== Equus caballus NDUFB4 NADH dehydrogenase [ubiquinone] 1 beta subcomplex subunit 4 ==

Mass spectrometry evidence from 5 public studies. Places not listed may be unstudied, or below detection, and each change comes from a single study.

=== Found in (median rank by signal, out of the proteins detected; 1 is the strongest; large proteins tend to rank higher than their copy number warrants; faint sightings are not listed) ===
* right ventricle [rank 190 of 4600 (1 study)]
* left ventricle [rank 240 of 3600 (2 studies, 140 to 330)]
* left atrium [rank 240 of 3100 (3 studies, 210 to 390)]
* right atrium [rank 290 of 3900 (2 studies, 180 to 390)]
* myofibroblasts [rank 1800 of 3200 (1 study)]
* deep digital flexor tendon [rank 2000 of 3900 (1 study)]
* superficial digital flexor tendon [rank 2300 of 4600 (1 study)]
* common digital extensor tendon [rank 2200 of 3800 (1 study)]